== Proteins of the adult female Astatotilapia calliptera brain (1 to 200 of 3617) ==

Astatotilapia calliptera is a haplochromine cichlid from the Lake Malawi catchment, used here as a representative of the rapidly radiating East African cichlids. Whole brains from adult females raised in aquaria were homogenised in detergent buffer and their proteins digested in-gel for label-free mass spectrometry. The study looked at brain to check whether piRNA-pathway factors, which silence transposable elements mainly in the germline, are also made in nervous tissue.

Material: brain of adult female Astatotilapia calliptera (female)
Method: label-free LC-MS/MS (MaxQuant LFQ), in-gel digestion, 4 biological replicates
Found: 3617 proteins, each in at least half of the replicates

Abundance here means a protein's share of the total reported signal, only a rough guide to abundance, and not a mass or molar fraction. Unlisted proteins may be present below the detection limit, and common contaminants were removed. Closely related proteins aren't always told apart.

gfap (glial fibrillary acidic protein) [ENSACLP00000036720.1]: 36000 ppm; flj13639 [ENSACLP00000020903.1]: 30000 ppm; tubb2 (tubulin beta-2A chain-like) [ENSACLP00000031865.1]: 25000 ppm; zgc:65851 (low molecular weight neuron) [ENSACLP00000004199.1]: 18000 ppm; gapdhs (glyceraldehyde-3-phosphate d) [ENSACLP00000031504.1]: 17000 ppm; ENSACLP00000032915.1 (myelin basic protein-like): 17000 ppm; mpz (myelin protein zero) [ENSACLP00000005868.1]: 15000 ppm; aldocb (aldolase, fructose-bisphosph) [ENSACLP00000032126.1]: 15000 ppm; ckbb (creatine kinase, brain b) [ENSACLP00000024134.1]: 13000 ppm; nefma (neurofilament, medium polypept) [ENSACLP00000034613.1]: 11000 ppm; FABP7 (fatty acid binding protein 7) [ENSACLP00000004970.1]: 10000 ppm; ENSACLP00000017313.1 (ependymin-1-like): 10000 ppm; dpysl3 (dihydropyrimidinase-related) [ENSACLP00000018881.1]: 8800 ppm; ATP1A1 (ATPase Na+/K+ transporting su) [ENSACLP00000034921.1]: 8600 ppm; cd59 (CD59 glycoprotein-like) [ENSACLP00000005686.1]: 8400 ppm; slc1a2b (solute carrier family 1 memb) [ENSACLP00000001071.1]: 8000 ppm; map1ab (microtubule-associated protei) [ENSACLP00000035300.1]: 7800 ppm; mb (myoglobin-like) [ENSACLP00000013626.1]: 7500 ppm.
ENSACLP00000003394.1 (neurofilament heavy): 7500 ppm; vat1 (synaptic vesicle membrane protein) [ENSACLP00000002156.1]: 7000 ppm; got2b (glutamic-oxaloacetic transamina) [ENSACLP00000007000.1]: 6600 ppm; mdh1aa (malate dehydrogenase 1) [ENSACLP00000021187.1]: 6400 ppm; ENSACLP00000016344.1: 6000 ppm; tpi1b (triosephosphate isomerase B) [ENSACLP00000036453.1]: 5800 ppm; DPYSL2 (dihydropyrimidinase-related p) [ENSACLP00000015844.1]: 5500 ppm; ENSACLP00000011212.1 (hemoglobin subunit alpha-A-like): 5300 ppm; GOT1 (aspartate aminotransferase, cyt) [ENSACLP00000017657.1]: 5100 ppm; pygmb (glycogen phosphorylase, muscle for) [ENSACLP00000011059.1]: 5100 ppm; gdi1 (rab GDP dissociation inhibitor a) [ENSACLP00000025406.1]: 5000 ppm; syn2b (synapsin II) [ENSACLP00000024601.1]: 4900 ppm; NEFL (neurofilament light) [ENSACLP00000034566.1]: 4800 ppm; glula (glutamine synthetase) [ENSACLP00000034164.1]: 4600 ppm; YWHAB (14-3-3 protein beta/alpha-A) [ENSACLP00000010491.1]: 4500 ppm; cd9b (CD9 antigen-like) [ENSACLP00000013300.1]: 4400 ppm; dpysl5b (dihydropyrimidinase-related) [ENSACLP00000040685.1]: 4200 ppm; si:dkeyp-77h1.4 (uncharacterized LOC1) [ENSACLP00000037912.1]: 4000 ppm.
cfl1 (cofilin 1) [ENSACLP00000027053.1]: 4000 ppm; ENSACLP00000038338.1: 3900 ppm; CKMT1A (creatine kinase U-type, mitoch) [ENSACLP00000034426.1]: 3900 ppm; dync1h1 (dynein cytoplasmic 1 heavy) [ENSACLP00000021785.1]: 3900 ppm; pgk1 (phosphoglycerate kinase 1) [ENSACLP00000023583.1]: 3900 ppm; mdh2 (malate dehydrogenase 2, NAD (mi) [ENSACLP00000028847.1]: 3900 ppm; ENSACLP00000030669.1 (sodium/potassium-transporting ATPase subunit alpha): 3800 ppm; ENSACLP00000031859.1 (L-lactate dehydrogenase B chain): 3700 ppm; vdac1 (voltage dependent anion chann) [ENSACLP00000020688.1]: 3600 ppm; ENSACLP00000006365.1 (fascin-like): 3400 ppm; stx1b (syntaxin-1B) [ENSACLP00000023456.1]: 3200 ppm; dpysl2b (dihydropyrimidinase-related) [ENSACLP00000039902.1]: 3100 ppm; si:dkey-33c12.3 (neurofilament light p) [ENSACLP00000020751.1]: 3100 ppm; atp1b4 (ATPase Na+/K+ transporting fa) [ENSACLP00000002121.1]: 3000 ppm; ENSACLP00000024174.1 (retinaldehyde-binding protein 1-like): 3000 ppm; nsfa (vesicle-fusing ATPase) [ENSACLP00000010434.1]: 3000 ppm; gpia (glucose-6-phosphate isomerase-like) [ENSACLP00000031745.1]: 2900 ppm; si:ch211-251b21.1 (glutamate recepto) [ENSACLP00000001443.1]: 2800 ppm.
nme2a (NME/NM23 nucleoside diphosphat) [ENSACLP00000004604.1]: 2700 ppm; prdx2 (peroxiredoxin 2) [ENSACLP00000022243.1]: 2700 ppm; tktb (transketolase-like) [ENSACLP00000012982.1]: 2700 ppm; pgm1 (phosphoglucomutase 1) [ENSACLP00000002311.1]: 2600 ppm; tfa (transferrin) [ENSACLP00000035582.1]: 2600 ppm; ppiab (peptidylprolyl isomerase Aa (c) [ENSACLP00000010879.1]: 2600 ppm; hpxa (hemopexin-like) [ENSACLP00000031200.1]: 2600 ppm; VDAC3 (voltage-dependent anion-selecti) [ENSACLP00000035538.1]: 2500 ppm; pgam1b (phosphoglycerate mutase 1) [ENSACLP00000031373.1]: 2500 ppm; sncb (synuclein beta) [ENSACLP00000003316.1]: 2400 ppm; calb2a (calretinin-like) [ENSACLP00000032212.1]: 2400 ppm; rtn3 (reticulon-3-B-like) [ENSACLP00000022306.1]: 2400 ppm; DNM3 (dynamin-3-like) [ENSACLP00000020983.1]: 2400 ppm; ENSACLP00000023589.1 (hemoglobin subunit alpha-B-like): 2400 ppm; aco2 (aconitase 2) [ENSACLP00000028324.1]: 2400 ppm; atp1b3a (sodium/potassium-transporti) [ENSACLP00000014018.1]: 2400 ppm; cldnk (claudin-4-like) [ENSACLP00000034046.1]: 2300 ppm; slc25a5 (ADP/ATP translocase 2) [ENSACLP00000026332.1]: 2300 ppm.
apoa2 (apolipoprotein A-II) [ENSACLP00000041075.1]: 2300 ppm; cs (citrate synthase) [ENSACLP00000034208.1]: 2300 ppm; abat (4-aminobutyrate aminotransferas) [ENSACLP00000003829.1]: 2200 ppm; ca2 (carbonic anhydrase II) [ENSACLP00000011076.1]: 2200 ppm; hspa8 (heat shock protein family A (Hs) [ENSACLP00000006286.1]: 2100 ppm; NAPB (beta-soluble NSF attachment pro) [ENSACLP00000040204.1]: 2100 ppm; s100b (S100 calcium binding protein,) [ENSACLP00000020649.1]: 2100 ppm; hspd1 (heat shock protein family D () [ENSACLP00000034918.1]: 2100 ppm; idh2 (isocitrate dehydrogenase) [ENSACLP00000030801.1]: 2000 ppm; ATP6V1A (ATPase H+ transporting V1 sub) [ENSACLP00000039710.1]: 2000 ppm; inab (internexin neuronal intermediate) [ENSACLP00000027286.1]: 2000 ppm; gsta.2 (glutathione S-transferase A2-) [ENSACLP00000008780.1]: 2000 ppm; atp5po (ATP synthase peripheral stalk) [ENSACLP00000010565.1]: 1900 ppm; ppp2r1bb (serine/threonine-protein ph) [ENSACLP00000027786.1]: 1900 ppm; ENSACLP00000022982.1 (14-3-3 protein epsilon-like): 1900 ppm; acbd7 (acyl-CoA-binding protein homol) [ENSACLP00000024957.1]: 1900 ppm; dldh (dihydrolipoamide dehydrogenase) [ENSACLP00000001913.1]: 1900 ppm; nnt (NAD(P) transhydrogenase, mitocho) [ENSACLP00000028703.1]: 1800 ppm.
ENSACLP00000029112.1: 1800 ppm; si:dkey-276j7.1 (uncharacterized pro) [ENSACLP00000022054.1]: 1800 ppm; dlat (dihydrolipoamide S-acetyltrans) [ENSACLP00000029847.1]: 1800 ppm; ENSACLP00000008733.1 (cofilin-2): 1800 ppm; uchl1 (ubiquitin C-terminal hydrolase) [ENSACLP00000039099.1]: 1800 ppm; viml (vimentin) [ENSACLP00000019848.1]: 1800 ppm; calm1b (calmodulin) [ENSACLP00000035079.1]: 1800 ppm; pkma (pyruvate kinase PKM-like) [ENSACLP00000023559.1]: 1800 ppm; sh3gl2a (SH3 domain containing GRB2 li) [ENSACLP00000033353.1]: 1800 ppm; tpi1a (triosephosphate isomerase) [ENSACLP00000022837.1]: 1700 ppm; atp6v1h (ATPase H+ transporting V1 s) [ENSACLP00000019772.1]: 1700 ppm; atp6v1ba (V-type proton ATPase subuni) [ENSACLP00000008102.1]: 1700 ppm; ATP5F1B (ATP synthase subunit beta, m) [ENSACLP00000016517.1]: 1700 ppm; pleca (plectin a) [ENSACLP00000001273.1]: 1700 ppm; ap2a1 (adaptor related protein complex) [ENSACLP00000016469.1]: 1700 ppm; snap91b (synaptosome associated protei) [ENSACLP00000011679.1]: 1600 ppm; ap2b1 (AP-1 complex subunit beta-1) [ENSACLP00000031546.1]: 1600 ppm; snap25a (synaptosome associated prot) [ENSACLP00000012064.1]: 1600 ppm.
psmc2 (proteasome 26S subunit, ATPase 2) [ENSACLP00000017620.1]: 1600 ppm; synj1 (synaptojanin 1) [ENSACLP00000003359.1]: 1600 ppm; ldha (L-lactate dehydrogenase A chain) [ENSACLP00000001893.1]: 1600 ppm; eno1a (enolase 1) [ENSACLP00000038944.1]: 1600 ppm; ENSACLP00000028297.1: 1600 ppm; pdhb (pyruvate dehydrogenase E1 beta) [ENSACLP00000008662.1]: 1600 ppm; bcat2 (branched-chain-amino-acid aminot) [ENSACLP00000033742.1]: 1500 ppm; tppp2 (tubulin polymerization-promoti) [ENSACLP00000002460.1]: 1500 ppm; gdi2 (rab GDP dissociation inhibitor beta) [ENSACLP00000019409.1]: 1500 ppm; atp5f1c (ATP synthase F1 subunit gam) [ENSACLP00000020701.1]: 1500 ppm; sdha (succinate dehydrogenase comple) [ENSACLP00000031884.1]: 1500 ppm; fscn1a (fascin actin-bundling protein) [ENSACLP00000015734.1]: 1500 ppm; stxbp6l (syntaxin-binding protein 6-) [ENSACLP00000030749.1]: 1500 ppm; ak1 (adenylate kinase 1) [ENSACLP00000013415.1]: 1500 ppm; si:ch211-113g11.6 (semaphorin-7A-lik) [ENSACLP00000006119.1]: 1500 ppm; prdx5 (peroxiredoxin 5) [ENSACLP00000013956.1]: 1500 ppm; camk2a (calcium/calmodulin-dependent) [ENSACLP00000002992.1]: 1400 ppm; atp5pb (ATP synthase peripheral stalk) [ENSACLP00000039211.1]: 1400 ppm.
ndrg2 (NDRG family member 2) [ENSACLP00000001391.1]: 1400 ppm; vcp (valosin containing protein) [ENSACLP00000003493.1]: 1400 ppm; ENSACLP00000016592.1 (hexokinase-1-like): 1400 ppm; atp6v1g1 (V-type proton ATPase subunit) [ENSACLP00000028795.1]: 1400 ppm; cap1 (CAP, adenylate cyclase-associate) [ENSACLP00000007352.1]: 1400 ppm; ywhaqb (14-3-3 protein zeta-like) [ENSACLP00000028061.1]: 1400 ppm; cox4i1 (cytochrome c oxidase subunit) [ENSACLP00000009189.1]: 1400 ppm; slc6a11b (solute carrier family 6 mem) [ENSACLP00000025214.1]: 1400 ppm; ENSACLP00000006826.1: 1400 ppm; uba1 (ubiquitin like modifier activat) [ENSACLP00000012696.1]: 1400 ppm; pcxb (pyruvate carboxylase) [ENSACLP00000032603.1]: 1400 ppm; VDAC2 (voltage-dependent anion-select) [ENSACLP00000010383.1]: 1400 ppm; ENSACLP00000029768.1 (peptidylprolyl isomerase A): 1300 ppm; pdxka (pyridoxal kinase-like) [ENSACLP00000031523.1]: 1300 ppm; basp1 (brain abundant membrane attache) [ENSACLP00000035468.1]: 1300 ppm; fabp7a (fatty acid-binding protein, b) [ENSACLP00000017081.1]: 1300 ppm; atp1b1b (sodium/potassium-transporti) [ENSACLP00000010968.1]: 1300 ppm; GSTM3 (glutathione S-transferase Mu) [ENSACLP00000001552.1]: 1300 ppm.
atp6v0d1 (ATPase H+ transporting V0 subu) [ENSACLP00000012841.1]: 1300 ppm; ENSACLP00000015476.1 (phosphoglycerate mutase 1-like): 1300 ppm; ENSACLP00000021176.1 (14-3-3 protein beta/alpha-A-like): 1300 ppm; ENSACLP00000013716.1 (14-3-3 protein zeta/delta-like): 1300 ppm; dpysl4 (dihydropyrimidinase-related prot) [ENSACLP00000027575.1]: 1300 ppm; atp6v1e1b (ATPase H+ transporting V1) [ENSACLP00000030136.1]: 1300 ppm; actr1 (beta-centractin) [ENSACLP00000029422.1]: 1300 ppm; rtn1b (reticulon 1) [ENSACLP00000030444.1]: 1300 ppm; fabp3 (fatty acid-binding protein, he) [ENSACLP00000028228.1]: 1200 ppm; atp5pd (ATP synthase subunit d, mitoc) [ENSACLP00000038184.1]: 1200 ppm; gnao1b (guanine nucleotide-binding pro) [ENSACLP00000006600.1]: 1200 ppm; crabp1a (cellular retinoic acid-bindin) [ENSACLP00000036600.1]: 1200 ppm; mif (macrophage migration inhibitory) [ENSACLP00000019611.1]: 1200 ppm; ATP6V1B2 (V-type proton ATPase subuni) [ENSACLP00000016803.1]: 1200 ppm; eml2 (echinoderm microtubule-associate) [ENSACLP00000027072.1]: 1200 ppm; ap2m1a (adaptor related protein comp) [ENSACLP00000009309.1]: 1200 ppm; npepps (aminopeptidase puromycin sens) [ENSACLP00000024565.1]: 1200 ppm; idh1 (isocitrate dehydrogenase (NADP(+) [ENSACLP00000015536.1]: 1200 ppm.
ENSACLP00000002719.1 (clathrin, heavy chain b (Hc)): 1200 ppm; pebp1 (phosphatidylethanolamine bindi) [ENSACLP00000034411.1]: 1200 ppm; eef2b (eukaryotic translation elonga) [ENSACLP00000004559.1]: 1100 ppm; atp1b2b (sodium/potassium-transportin) [ENSACLP00000019447.1]: 1100 ppm; p4hb (prolyl 4-hydroxylase subunit beta) [ENSACLP00000014978.1]: 1100 ppm; atp6v0a1b (V-type proton ATPase 116 kD) [ENSACLP00000000888.1]: 1100 ppm; map1aa (microtubule-associated protein) [ENSACLP00000010375.1]: 1100 ppm; atp1b1a (sodium/potassium-transporti) [ENSACLP00000036090.1]: 1100 ppm; add1 (adducin 1) [ENSACLP00000010107.1]: 1100 ppm; SYP (synaptophysin) [ENSACLP00000019491.1]: 1100 ppm; hadhab (trifunctional enzyme subunit) [ENSACLP00000012192.1]: 1100 ppm; ENSACLP00000020083.1: 1000 ppm; SYT2 (synaptotagmin-2-like) [ENSACLP00000000183.1]: 1000 ppm; ENSACLP00000037542.1: 1000 ppm; sars1 (seryl-tRNA synthetase 1) [ENSACLP00000013526.1]: 1000 ppm; hspa12a (heat shock protein family A) [ENSACLP00000008731.1]: 1000 ppm; cyb5r3 (NADH-cytochrome b5 reductase) [ENSACLP00000025691.1]: 1000 ppm; ENSACLP00000014079.1 (septin 3): 1000 ppm.
fasn (fatty acid synthase) [ENSACLP00000037597.1]: 1000 ppm; ENSACLP00000029752.1: 990 ppm; YWHAE (14-3-3 protein epsilon) [ENSACLP00000033390.1]: 990 ppm; hebp2 (heme-binding protein 2-like) [ENSACLP00000023349.1]: 980 ppm; sptbn2 (spectrin beta chain, non-ery) [ENSACLP00000023464.1]: 980 ppm; pdia3 (protein disulfide isomerase fam) [ENSACLP00000034520.1]: 980 ppm; slc25a11 (solute carrier famil) [ENSACLP00000008607.1]: 980 ppm; ENSACLP00000018351.1 (betaine-homocysteine methyltransferase): 980 ppm; SERPINA4 (serpin family A member 4) [ENSACLP00000010680.1]: 980 ppm; CACNA2D3 (calcium voltage-gated chann) [ENSACLP00000013125.1]: 970 ppm; necab2 (N-terminal EF-hand calcium bin) [ENSACLP00000032052.1]: 960 ppm; fh (fumarate hydratase) [ENSACLP00000002706.1]: 940 ppm; ENSACLP00000033298.1 (elongation factor 1-alpha): 940 ppm; eef1g (eukaryotic translation elongati) [ENSACLP00000021759.1]: 940 ppm; mag (myelin associated glycoprotein) [ENSACLP00000003476.1]: 930 ppm; slc4a4a (solute carrier family 4 memb) [ENSACLP00000005886.1]: 930 ppm; taldo1 (transaldolase 1) [ENSACLP00000018493.1]: 920 ppm; anxa13 (annexin A13-like) [ENSACLP00000012366.1]: 920 ppm.
slc12a5a (solute carrier family 12 membe) [ENSACLP00000032243.1]: 920 ppm; immt (inner membrane mitochondrial prote) [ENSACLP00000010379.1]: 910 ppm.

The most abundant proteins come from glia, myelin and neurons: glial fibrillary acidic protein, myelin protein zero and a myelin basic protein-like protein, neurofilaments and brain-type creatine kinase. A hemoglobin alpha chain in the list reflects blood left in the tissue.